== Danio rerio psmb12 Proteasome subunit beta [Q9PUS6] ==

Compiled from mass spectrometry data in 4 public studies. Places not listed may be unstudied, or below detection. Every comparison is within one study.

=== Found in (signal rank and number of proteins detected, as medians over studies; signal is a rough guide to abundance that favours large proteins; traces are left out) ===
* gut; no. 260 of 480 (1 study)
* gastrointestinal tract; no. 880 of 1700 (1 study)
* PAC2 cells; no. 2300 of 6400 (1 study)
* ventricle; no. 3200 of 5000 (1 study)
* atrium; no. 3700 of 5300 (1 study)

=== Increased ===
* zebrafish PAC2 embryonic cell line cultured cells | day 14 (stationary phase) vs day 8 (exponential phase) | 1.6× (n=4)
* zebrafish PAC2 embryonic cell line cultured cells | day 28 (late stationary phase) vs day 4 (early exponential phase) | 1.7× (n=3)
* zebrafish PAC2 embryonic cell line cultured cells | day 18 (early stationary phase) vs day 7 (mid-exponential phase) | 2.2× (n=3)